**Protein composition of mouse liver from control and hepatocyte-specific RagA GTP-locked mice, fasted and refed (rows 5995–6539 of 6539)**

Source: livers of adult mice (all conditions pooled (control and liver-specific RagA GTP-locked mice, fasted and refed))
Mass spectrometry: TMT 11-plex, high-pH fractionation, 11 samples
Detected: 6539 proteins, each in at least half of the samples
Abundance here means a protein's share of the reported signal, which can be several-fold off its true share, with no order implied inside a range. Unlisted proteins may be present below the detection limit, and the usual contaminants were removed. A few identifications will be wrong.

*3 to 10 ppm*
Aagab
Abcc10
Abi2
Abracl
Acbd6
Actc1
Actn2
Actr8
Adat3
Adcy6
Afap1l2
Ag2
Agpat5
Ahcyl2
Ak1
Aldh1l2
Alkbh7
Ankmy2
Ankrd13a
Ankrd40
Aoc3
Ap4b1
Apba3
Apc
Apol9b
Arhgap4
Arhgef26
Asb6
Atf7ip
Atg2b
Atl1
AU019823
B4galt1
Bacc1
Bcl9l
Bid
Blnk
Bltp2
Bmi1/Pcgf2
Braf
Btbd1
Bysl
C2
C78339
Camk1d
Cbx8
Ccdc28a
Ccdc85c
Ccl6
Ccnd1
Ccnl2
Ccnt2
Cd200
Cdc123
Cdc42ep1
Cdk7
Cebpz
Cenpa
Cep170
Cep290
Cep350
Cep97
Ces1a
Chd6
Chd8
Chmp6
Cib1
Ciz1
Clcn5
Clec14a
Clock
Cmtm8
Cnbp
Col12a1
Col3a1
Cops7b
Cox7a2
Cpa4/Cpa2
Cpt1b
Creb1
Crtc3
Csrp2
Cstf2t
Ctc1
Custos
Cutal
Cyb5r4
Cyth1
Dapk2
Dapk3
Daxx
Dcp1a
Dcp1b
Ddx3y
Degs1
Dgkd
Dhx32
Dhx35
Dixdc1
Dlc1
Dlg2
Dmac2
Dnajc12
Dnajc15
Dnmbp
Dnttip1
Dock6
Dph1
Dph5
Dph7
Dstyk
Dus1l
Dusp12
Dusp28
Ear10
Ebag9
Eci3
Ehmt1
Ehmt2
Eif4enif1
Elf1
Entpd4
Epb41l3
Epha2
Ercc4
Eri1
Esr1
Etfbkmt
Etv6
Exd2
Fam126a
Fam169b
Fam193a
Fam241b
Fam25a
Fbxl15
Fbxl20/Fbxl2
Fbxw8
Fbxw9
Fem1aa/Fem1al
Fgd2
Fgd5
Fhip1b
Fhl2
Filip1l
Foxp1
Frmd4b
Fundc1
Furin
Fyn
Gbp11
Gbp2b
Gfap
Gipc1
Gle1
Gm12666
Gm9242
Gmpr
Gnl2
Gpn1
Gpr155
Gpr39
Grb10
Grpel2
Gsdma/Gsdma2
Gsk3b
Gtf2b
Gtf2h3
Gtpbp10
H13
H2ac21
H2aj
Hdac3
Hexim2
Hhex
Hikeshi
Hnf1a
Homer1
Hpca
Hs6st1
Hscb
Ifitm3
Ifnar2
Ift22
Igkv14-111
Igkv6-17
Igkv8-21
Igkv8-24
Iglc2
Iglc3
Ikbkg
Impa2
Impdh1
Irak1
Irf2bp2
Kansl2
Kansl3
Kdm6a
Khnyn
Kif13a
Kif3a
Klf9
Klhl9
Ksr1
Kti12
Lage3
Lama4
Lamtor4
Lats1/Lats2
Leng1
Leng8
Lmbrd1
Lnx2
Lpcat2
Lrp1b
Lrrc32
Lrrn4
Lsm1
Lsm14b
Lsm4
Lurap1l
Lyrm2
Lztr1
Map4k2
Mb
Mcl1
Mcrip1
Med13
Med25
Mettl5
Mib2
Mical1
Micall1
Mid1ip1
Mknk1/Mknk2
Mmrn2
Mon1b
Mpeg1
Mrfap1
Mrpl55
Mrps36
Mtatp6
Mtatp8
Mterf1a/Mterf1b
Mterf4
Mvb12a
Myh1
N4bp2l1
Nbea
Nbr1
Ncf4
Ncoa4
Nek1
Nelfcd
Nfatc1
Ngdn
Ngfr
Noc4l
Nod1
Nol9
Nop53
Nos1
Nos1ap
Nr2c2ap
Nrbp2
Nt5dc3
Nufip1
Obp1a
Ocrl
Orai1
Osgin1
Otud3
Pacs1
Pacs2
Patj
Pcsk5
Pcsk6
Pdgfra
Pglyrp2
Phf14
Phf2
Phip
Phospho1
Phospho2
Pigg
Pitpnm1
Pitpnm2
Pkp3
Pla2g4a
Plaat3
Plcb4
Pld2
Pllp
Plpp6
Plscr3
Plxnc1
Plxnd1
Pnlip
Poglut2
Pogz
Polr1e
Polr3b
Postn
Ppic
Ppp1r14b
Ppp2r5c
Ppp4r3b
Prkar2b
Prkci/Prkcz
Prmt7
Prtn3
Psen1
Psmg4
Ptcd1
Ptgis
Pus3
Pycr2
Q8C5K5 (Uncharacterized protein CXorf38 homolog)
Q9D9H8 (Mitochondrial protein C2orf69 homolog)
Rab2b
Rab33b
Rab39a
Rapgef2
Rbm4b
Rbms2
Reep4
Rfc5
Rft1
Rgl2
Rhbdf2
Rhob
Ric1
Riok2
Ripk2
Rmnd5a/Rmnd5b
Rnf149
Rnf170
Rngtt
Rogdi
rp9
Rpp38
Rps6kc1
Sash3
Sdc4
Sdcbp
Sec14l1
Sec31b
Selenok
Septin6
Sergef
Serpina1e
Sh3bp5
Sh3yl1
Shb
Siglec12
Sik3/Sik2
Sirpa
Slc10a5
Slc16a2
Slc22a23
Slc23a2
Slc25a28
Slc25a37
Slc25a39
Slc25a47
Slc27a1
Slc2a3
Slc35f6
Slc4a2
Slc4a7
Slc6a11
Slc7a5
Smad1
Smcr8
Smg9
Socs1
Sp1
Spata13
Spen
Spns1
Srfbp1
Ssbp3
Stk11
Stk3
Strn4
Sult2a3
Sumo2
Sun1
Syde1
Synrg
Szrd1
Taf12
Taf5l
Tatdn3
Tbc1d1
Tbc1d4
Tecpr1
Terf2
Thg1l
Tia1
Timd2
Tlr2
Tlr7
Tm6sf2
Tmem115
Tmem143
Tmem165
Tnfaip1
Tnfaip8l1
Tom1l2
Tomm40l
Tor2a
Tppp3
Tpst2
Traf2
Trim12a
Trim32
Trim41
Trim47
Trpm7
Tsks
Tsr3
Ttc14
Tti1
Tuba8
Tubal3
Tubgcp6
Tusc2
Tyms
Ubl7
Ubqln4
Ubr7
Uhrf2
Uimc1
Unc93b1
Urb2
Usp45
Usp46/Usp12
Utp18
Vamp2
Vasn
Vil1
Vmp1
Vps37a
Vps37c
Wwc2
Wwox
Xrcc4
Ythdc1
Zbtb16
Zc3h6
Zfp275
Zfp644
Zfp646
Zfp825
Zfp871
Zgpat
Znf318
Znf629
Znf771
Znrf2

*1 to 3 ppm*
Abhd17a
Acot6
Actg2/Acta2
Agap1
Ap4e1
Atp2b2
Cacfd1
Card6
Cfap99
Chpf2
Cnn1
Cpne8
Cry2
Ctage5
Dennd1b
Dennd4b
Dnaaf5
Dnm1
Ear1
Eif3j1
Emp2
Fcgr2
Fdx2
Fem1b
Fgfr1op2
Gab2
Gata4
H2-Q8
Hdac5
Hspa12a
Ifi211/Ifi205a
Ifrd2
Lzts2
Map3k1
Mapkapk3
Mfsd1
Mtco1
Myo1g
Ncoa2
Nol10
Nr2f2/Nr2f1
Nsun5
P01668 (Ig kappa chain V-III region PC 7210)
Pnp2
Prkd3
R3hcc1l
Ranbp6
Rhag
Rimoc1
Rsl24d1
Sap130
Sclt1
Selenof
Sirt1
Slc39a1
Slc39a14
Smdt1
Ston1
Tab2
Tfeb
Tmem237
Tmod1
Tp53bp1
Trappc14
Trappc2
Ugt1a7
Vma12
Vrk2
Wwtr1
Zfp36l2
Zfp707
Zmym3

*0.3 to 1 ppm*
Abca2
Clic5
Clip2
Cpeb3
Fam13a
Klhdc10
Maged2
Myh2
Myh7
Rnasel
Sox13
Usp36